PABPN1 (Polyadenylate-binding protein 2), Homo sapiens (entries 1 to 249 of 748)

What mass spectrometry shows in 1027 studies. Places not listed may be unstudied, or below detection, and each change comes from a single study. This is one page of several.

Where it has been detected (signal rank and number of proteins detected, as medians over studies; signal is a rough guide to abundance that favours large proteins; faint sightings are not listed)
- SU.86.86 cells; #240 of 7900 (1 study)
- COR-L24 cells; #310 of 8500 (1 study)
- SEM cells; #350 of 8100 (1 study)
- imBMEP-A cells; #240 of 3500 (1 study)
- lung adenocarcinoma cells; #380 of 7100 (2 studies, 350 to 400)
- KYSE-270 cells; #410 of 8300 (1 study)
- OV231 cells; #390 of 7200 (1 study)
- hematopoietic stem cells; #280 of 3500 (1 study)
- HSC-6 cells; #300 of 3200 (1 study)
- PEO1 cells; #430 of 6300 (1 study)
- Flp-In T-REx 293 cells; #510 of 8300 (1 study)
- 1321N1 cells; #600 of 11000 (1 study)
- skin tumor; #480 of 6500 (1 study)
- HK-2 cells; #400 of 4600 (2 studies, 350 to 460)
- EA.hy926 cells; #550 of 7900 (2 studies, 470 to 620)
- SCC-25 cells; #350 of 3300 (1 study)
- MOLM-13 cells; #390 of 3800 (3 studies, 310 to 410)
- NT2-D1 cells; #450 of 5000 (1 study)
- ventricular zone; #320 of 2600 (1 study)
- Flp-In 293 cells; #570 of 7700 (1 study)
- HEK293T cells (Homo sapiens with Human immunodeficiency virus 2); #180 of 820 (1 study)
- prostate cancer cells; #550 of 7100 (3 studies, 130 to 790)
- double-positive cells; #500 of 5800 (1 study)
- OVCAR-3 cells; #620 of 8700 (2 studies, 590 to 660)
- neurons; #510 of 5800 (1 study)
- lymphoma cell lines; #650 of 9100 (1 study)
- iPSC-derived cardiomyocyte differentiation culture; #460 of 4400 (1 study)
- LS180 cells; #720 of 11000 (1 study)
- mammary xenograft tumor (Homo sapiens with Mus musculus); #620 of 8100 (1 study)
- kidney organoids; #410 of 3500 (1 study)
- embryoid bodies; #600 of 7200 (1 study)
- H441 cells; #520 of 5500 (2 studies, 510 to 530)
- mobilized peripheral blood CD34+ cells; #640 of 8300 (1 study)
- melanoma tumor; #370 of 2700 (1 study)
- prostate cancer organoids; #610 of 7100 (1 study)
- B cells; #360 of 2400 (2 studies, 210 to 520)
- trophectoderm-like cells; #690 of 8600 (1 study)
- HAP1 cells; #630 of 7100 (8 studies, middle half 520 to 950)
- BeWo b30 cells; #470 of 4000 (1 study)
- NB1 cells; #680 of 8300 (2 studies, 230 to 1100)
- H1299 cells; #570 of 5900 (2 studies, 290 to 860)
- 1411H cells; #350 of 2100 (1 study)
- iPSC-derived endothelial cells; #630 of 6700 (1 study)
- LP-1 cells; #700 of 8100 (1 study)
- cortical plate; #400 of 2600 (1 study)
- leukemic stem/progenitor cells; #690 of 7800 (1 study)
- HL-60 cells; #490 of 3800 (5 studies, 210 to 1700)
- TT cells; #720 of 8100 (1 study)
- EGI-1 cells; #610 of 5800 (1 study)
- colon cancer cells; #630 of 6100 (1 study)
- CD8+ CAR-T cells; #650 of 6400 (1 study)
- pancreas; #550 of 4500 (3 studies, 430 to 1400)
- T24 cells; #450 of 3000 (3 studies, 200 to 840)
- OCI-AML2 cells; #550 of 4400 (1 study)
- HepG2 cells; #670 of 6200 (19 studies, middle half 530 to 1000)
- HK-2 cells (Homo sapiens with Severe acute respiratory syndrome coronavirus 2); #560 of 4300 (1 study)
- K562 cells; #670 of 5900 (23 studies, middle half 460 to 1000)
- NBL-S cells; #550 of 3900 (1 study)
- brain organoids (Homo sapiens with Oropouche virus); #640 of 5200 (1 study)
- MD55A3 cells; #780 of 7700 (1 study)
- WM239A cells; #760 of 7200 (1 study)
- neural progenitor cells; #680 of 5700 (3 studies, 420 to 1400)
- bone marrow; #560 of 3800 (2 studies, 520 to 600)
- BT-474 cells; #700 of 5800 (4 studies, 520 to 2500)
- telencephalic organoids; #700 of 5900 (1 study)
- chronic lymphocytic leukemia cells; #580 of 4000 (2 studies, 410 to 750)
- MV4-11 cells; #760 of 6700 (3 studies, 420 to 940)
- dentate gyrus; #640 of 4900 (1 study)
- NLF cells; #560 of 3600 (1 study)
- OPM-2 cells; #850 of 8100 (1 study)
- T-ALL cells; #840 of 7500 (1 study)
- OV81.2 cells; #820 of 7200 (1 study)
- MO3.13 cells; #400 of 1700 (2 studies, 320 to 470)
- HPAF-II cells; #680 of 4900 (1 study)
- Ramos cells; #720 of 5500 (4 studies, 420 to 1000)
- Capan-2 cells; #680 of 4900 (1 study)
- LPS141 cells; #800 of 6600 (1 study)
- HEK293 Flp-In cells; #910 of 8400 (1 study)
- IMR-32 cells; #560 of 3200 (1 study)
- Huh7 xenograft tumor (Homo sapiens with Mus musculus); #660 of 4400 (1 study)
- C1R cells; #470 of 2200 (1 study)
- choroid plexus organoids; #800 of 6300 (1 study)
- cerebral organoids; #740 of 5400 (7 studies, 400 to 1600)
- A2780 cells; #790 of 6100 (4 studies, 550 to 1600)
- ovarian tumor; #930 of 8100 (2 studies, 860 to 990)
- Huh7 cells (Homo sapiens with Severe acute respiratory syndrome coronavirus 2); #790 of 5900 (2 studies, 690 to 890)
- MEG-01 cells; #890 of 7300 (2 studies, 510 to 1300)
- neuroblastoma cells; #410 of 1600 (1 study)
- induced pluripotent stem cells; #870 of 7000 (16 studies, middle half 530 to 1100)
- BEAS-2B cells; #530 of 2500 (3 studies, 440 to 1000)
- HEK293T cells (Homo sapiens with Human immunodeficiency virus 1); #300 of 800 (1 study)
- Kasumi-1 cells; #690 of 4300 (2 studies, 480 to 910)
- SH-SY5Y cells; #910 of 7300 (12 studies, middle half 690 to 1200)
- RPMI-8226 cells; #840 of 6200 (2 studies, 740 to 930)
- iPSC-derived midbrain dopaminergic neurons; #880 of 6800 (2 studies, 520 to 1200)
- SW620 cells; #760 of 5000 (6 studies, 540 to 800)
- Huh-7 Lunet cells; #560 of 2700 (1 study)
- SF188 cells; #570 of 2800 (1 study)
- iPSC-derived midbrain progenitor cells; #890 of 6700 (1 study)
- Huh7 cells; #920 of 7200 (11 studies, middle half 810 to 1400)
- QBI-293 cells; #910 of 7000 (1 study)
- peripheral blood mononuclear cells; #670 of 3700 (2 studies, 320 to 1000)
- Mast97 cells; #1000 of 8700 (1 study)
- HUVEC; #950 of 7500 (4 studies, 400 to 1500)
- DAOY cells; #850 of 5900 (2 studies, 780 to 920)
- HEK293T cells; #820 of 5500 (38 studies, middle half 560 to 1300)
- medulloblastoma tumor; #1000 of 8300 (1 study)
- iPSC-derived cortical neurons; #820 of 5500 (2 studies, 350 to 1300)
- astrocytes (Homo sapiens with Human immunodeficiency virus 1 with Severe acute respiratory syndrome coronavirus 2); #830 of 5600 (1 study)
- 293T cells (Homo sapiens with Severe acute respiratory syndrome coronavirus 2); #970 of 7600 (1 study)
- T-REx-293 cells; #940 of 7100 (2 studies, 750 to 1100)
- H9 embryonic stem cells; #750 of 4600 (1 study)
- MIA PaCa-2 cells; #810 of 5200 (10 studies, middle half 640 to 1100)
- D283 Med cells; #1100 of 9600 (1 study)
- 451Lu cells; #710 of 4000 (1 study)
- ARPE-19 cells; #1000 of 8300 (1 study)
- NALM-6 cells; #1000 of 8100 (1 study)
- CD4+ T cells; #820 of 5200 (4 studies, 320 to 1100)
- SK-N-BE(2)-C cells; #780 of 4700 (1 study)
- MAST109 cells; #1100 of 8700 (1 study)
- hCMEC/D3 cells; #850 of 5500 (2 studies, 820 to 870)
- CuFi-5 cells; #690 of 3700 (1 study)
- bone marrow plasma cells; #730 of 3900 (1 study)
- HT-29 cells; #980 of 7100 (6 studies, 350 to 2500)
- iPSC-derived cardiac cells; #960 of 6800 (1 study)
- AC16 cells; #940 of 6500 (2 studies, 880 to 1000)
- pluripotent stem cells; #880 of 5600 (1 study)
- SW480 cells; #940 of 6500 (7 studies, 530 to 1500)
- epidermis; #580 of 2400 (2 studies, 310 to 860)
- Panc-1 cells; #900 of 5900 (7 studies, 580 to 2400)
- amniotic fluid cells; #620 of 2700 (1 study)
- thymus; #660 of 3100 (1 study)
- SK-N-BE(2) cells; #920 of 6000 (1 study)
- vertebra; #910 of 5700 (1 study)
- HFF-1 cells; #1000 of 7200 (2 studies, 300 to 1700)
- KM12SM cells; #990 of 6700 (1 study)
- OCI-AML3 cells; #790 of 4200 (2 studies, 540 to 1100)
- chorionic villus; #320 of 680 (1 study)
- naive T cells; #900 of 5400 (1 study)
- exocrine pancreas; #950 of 5800 (2 studies, 760 to 1100)
- U2OS cells; #920 of 5400 (15 studies, middle half 650 to 1600)
- AGS cells; #900 of 5300 (3 studies, 750 to 1200)
- HEL cells; #920 of 5500 (1 study)
- mature monocyte-derived dendritic cells (Homo sapiens with human herpesvirus 2); #770 of 3800 (1 study)
- HEK293 cells; #890 of 5100 (43 studies, middle half 650 to 1100)
- iPSC-derived retinal pigment epithelium; #1100 of 7600 (1 study)
- AC16 cells (Homo sapiens with Severe acute respiratory syndrome coronavirus 2); #830 of 4400 (1 study)
- H1975 cells; #690 of 3000 (1 study)
- RKO cells; #940 of 5600 (8 studies, middle half 840 to 1200)
- gastric tumor tissue immune cells; #510 of 1600 (1 study)
- BE(2)-C cells; #930 of 5400 (2 studies, 840 to 1000)
- embryonic stem cells; #990 of 6200 (4 studies, 510 to 1900)
- SUM159PT cells; #940 of 5500 (5 studies, 340 to 2600)
- SCC13 cells; #840 of 4400 (1 study)
- LUHMES cells; #870 of 4700 (2 studies, 700 to 1000)
- iPSC-derived astrocytes; #1100 of 6900 (3 studies, 1000 to 1900)
- Jurkat cells; #1000 of 6200 (11 studies, middle half 450 to 1200)
- Calu-3 cells; #1100 of 7400 (1 study)
- OMM2.5 cells; #740 of 3400 (1 study)
- 293T cells; #940 of 5400 (2 studies, 910 to 980)
- MCF7 cells; #860 of 4400 (26 studies, middle half 700 to 1000)
- medulloblastoma; #1200 of 7700 (2 studies, 990 to 1300)
- frontal lobe; #720 of 3000 (1 study)
- pancreatic cancer cells; #1000 of 6300 (3 studies, 510 to 1300)
- intermediate monocytes; #840 of 4100 (1 study)
- myotubes; #920 of 4800 (1 study)
- KM12C cells; #1100 of 6800 (1 study)
- HUVEC-CS cells; #1000 of 5900 (1 study)
- colorectal tumor; #950 of 5100 (4 studies, 750 to 1700)
- memory T cells; #990 of 5500 (1 study)
- pericytes (Homo sapiens with Severe acute respiratory syndrome coronavirus 2); #1100 of 6500 (1 study)
- liver sinusoidal endothelial cells; #1100 of 6800 (1 study)
- KCNR cells; #1300 of 8700 (1 study)
- cortical organoids; #940 of 4800 (5 studies, 720 to 1600)
- HPNE cells; #950 of 4900 (1 study)
- spleen; #770 of 3200 (1 study)
- N/TERT-1 keratinocytes; #1100 of 6900 (1 study)
- articular chondrocytes; #1200 of 7200 (1 study)
- DKFZ-BT40 cells; #1000 of 5600 (1 study)
- OMM2.3 cells; #780 of 3300 (1 study)
- SW48 cells; #790 of 3400 (1 study)
- MelJuSo cells; #970 of 5000 (2 studies, 870 to 1100)
- LNCaP cells; #970 of 5000 (6 studies, 530 to 1800)
- iPSC-derived neurons; #1100 of 6600 (5 studies, 470 to 2400)
- naive B cells; #800 of 3300 (2 studies, 590 to 1000)
- mammary epithelial and breast cancer cell lines; #910 of 4300 (1 study)
- Burkitt lymphoma tumor; #970 of 4900 (1 study)
- CD4+CCR6+ T cells; #980 of 5000 (1 study)
- thyroid gland; #880 of 4000 (3 studies, 500 to 1700)
- GAMG cells; #1200 of 7000 (2 studies, 1100 to 1300)
- brain endothelial cells; #1300 of 8500 (1 study)
- neuroepithelial stem cells; #810 of 3200 (1 study)
- astrocytes (Homo sapiens with Severe acute respiratory syndrome coronavirus 2); #1100 of 5600 (1 study)
- KM12L4a cells; #1100 of 5600 (1 study)
- DLD-1 cells; #930 of 4200 (8 studies, middle half 880 to 990)
- induced neurons; #1100 of 6200 (5 studies, 200 to 3200)
- Ewing sarcoma cells; #1200 of 7300 (1 study)
- gastric tumor tissue; #550 of 1500 (1 study)
- NCI-H292 cells; #1100 of 6000 (1 study)
- AML cells; #1100 of 5700 (3 studies, 400 to 1400)
- KMS-34 cells; #990 of 4700 (1 study)
- Patu-T cells; #760 of 2800 (1 study)
- pericytes (Homo sapiens with Human immunodeficiency virus 1 with Severe acute respiratory syndrome coronavirus 2); #1200 of 6500 (1 study)
- pancreatic duct-like organoids; #1000 of 5200 (2 studies, 950 to 1200)
- CD34+ hematopoietic stem/progenitor cells; #1200 of 7000 (1 study)
- mesangial cells; #1200 of 6800 (1 study)
- iPSC-derived neural cells; #1300 of 8300 (1 study)
- small intestine epithelium; #440 of 890 (1 study)
- CD4+ CAR-T cells; #1100 of 5100 (1 study)
- SK-N-SH cells (Homo sapiens with Severe acute respiratory syndrome coronavirus 2); #1000 of 4600 (1 study)
- T cells; #910 of 3700 (7 studies, 680 to 1700)
- blastocyst; #1100 of 5800 (1 study)
- monocyte-derived mature dendritic cells; #930 of 3900 (1 study)
- HT-1080 cells; #1200 of 6200 (4 studies, 590 to 1300)
- iPSC-derived podocytes; #870 of 3400 (1 study)
- oral squamous cell carcinoma; #1000 of 4600 (1 study)
- gingival fibroblasts (Homo sapiens with Human alphaherpesvirus 1); #1100 of 5200 (1 study)
- AMO-1 cells; #950 of 3900 (2 studies, 930 to 960)
- pluripotent stem cell-derived neurons; #960 of 4100 (1 study)
- kidney tubules; #1100 of 5000 (1 study)
- LS174T cells; #900 of 3500 (1 study)
- neural stem cell spheroids; #780 of 2600 (1 study)
- SW1463 cells; #1400 of 8600 (1 study)
- HaCaT cells; #700 of 2100 (9 studies, middle half 590 to 890)
- THP-1 cells; #1000 of 4200 (14 studies, middle half 700 to 1200)
- testis; #950 of 3900 (2 studies, 240 to 1700)
- esophagus; #900 of 3400 (3 studies, 330 to 1100)
- SK-MEL-2 cells; #1200 of 6600 (1 study)
- tumor pericytes; #1200 of 5600 (1 study)
- lung airway cells; #590 of 1500 (1 study)
- pericytes; #1200 of 6500 (1 study)
- teratoma; #900 of 3400 (1 study)
- umbilical cord blood; #720 of 2200 (1 study)
- 22Rv1 cells; #1100 of 5000 (8 studies, middle half 880 to 1400)
- pancreatic islets; #1300 of 6900 (1 study)
- kidney endothelial cells; #1400 of 8500 (1 study)
- HGEK-16 gingival keratinocytes (Homo sapiens with Aggregatibacter actinomycetemcomitans); #900 of 3300 (1 study)
- monocyte-derived mature dendritic cells (Homo sapiens with Human alphaherpesvirus 2); #970 of 3900 (1 study)
- MCF10A cells; #1200 of 6000 (8 studies, middle half 870 to 1600)
- monocyte-derived mature dendritic cells (Homo sapiens with Human alphaherpesvirus 1); #980 of 3900 (1 study)
- KBM-7 cells; #1400 of 7500 (1 study)
- A431 cells; #1000 of 4400 (3 studies, 430 to 1200)
- LGG275 astrocytoma cells; #1100 of 5300 (1 study)
- microglia; #1300 of 7200 (1 study)
- MDA-MB-436 cells; #640 of 1600 (1 study)
- intestine; #770 of 2400 (2 studies, 320 to 1200)
- SK-BR-3 cells; #1200 of 5600 (3 studies, 720 to 3200)
- stem cell-derived cardiomyocyte aggregates; #1000 of 4000 (1 study)
- CD8+ T cells; #770 of 2400 (4 studies, 420 to 860)